== Escherichia coli dcp – Dipeptidyl carboxypeptidase ==

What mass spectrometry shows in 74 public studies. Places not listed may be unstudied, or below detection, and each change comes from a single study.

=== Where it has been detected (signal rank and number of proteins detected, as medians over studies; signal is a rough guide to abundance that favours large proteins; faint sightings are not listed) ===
  biofilm  #540 of 2100 (2 studies, 520 to 560)
  cultured cells (Escherichia coli with Escherichia phage hildybeyeler)  #630 of 2400 (1 study)
  cultured cells  #530 of 1600 (65 studies, middle half 440 to 730)
  cultured cells (Escherichia coli with Eggerthella lenta)  #480 of 1300 (1 study)
  cultured cells (Escherichia coli with Escherichia virus T7)  #700 of 2700 (1 study)
  cultured cells (Escherichia coli with Piromyces finnis)  #560 of 1600 (1 study)

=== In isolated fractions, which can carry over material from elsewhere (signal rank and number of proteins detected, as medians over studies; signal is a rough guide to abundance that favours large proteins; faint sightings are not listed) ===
  culture medium (Escherichia phage lambda with Escherichia coli)  #200 of 1500 (1 study)
  cultured cells, soluble fraction  #470 of 2100 (1 study)

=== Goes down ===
  periplasmic hGH production (DsbA signal peptide) vs empty vector [Escherichia coli W3110 Δrha cells carrying a rhamnose-inducible expression vector, grown in LB]: 3.4× (n=3)
  periplasmic hGH production (Hbp signal peptide) vs empty vector [Escherichia coli W3110 Δrha cells carrying a rhamnose-inducible expression vector, grown in LB]: 2.5× (n=3)
  periplasmic hGH production (OmpA signal peptide) vs empty vector [Escherichia coli W3110 Δrha cells carrying a rhamnose-inducible expression vector, grown in LB]: 2.6× (n=3)
  90 min outgrowth vs stationary phase (0 min) [Escherichia coli K-12 cells growing in LB]: 2.6× (n=2)
  40S particles vs 50S particles, both in rneΔMTS strain [40S particles from sucrose gradients of Escherichia coli K-12 cells vs 50S ribosomal particles from sucrose gradients of Escherichia coli K-12 cells]: 5.2× (n=4)
  sdsR deletion vs wild type [Escherichia coli K-12 MG1655 cells grown in Gutnick minimal medium and nitrogen-starved for 24 h]: 1.5× (n=3)
  nitroxoline-resistant mutant M10 vs wild type [Escherichia coli ATCC 25922 grown to early stationary phase in Mueller-Hinton broth]: 1.8× (n=4)
  glucose plus casamino acids vs glucose only, strain LY177 [Escherichia coli cells grown in M9 minimal medium]: 1.7× (n=3)

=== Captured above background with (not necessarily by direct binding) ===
  Ap3A photoaffinity probe with UV vs beads only [streptavidin pull-downs from wild-type Escherichia coli cell lysate]: quantified only in Ap3A probe (n=3)
  PL10 probe enrichment vs DMSO [probe-labelled proteins enriched from live Escherichia coli K12 ΔpdxJ cells]: 3.3× (n=3)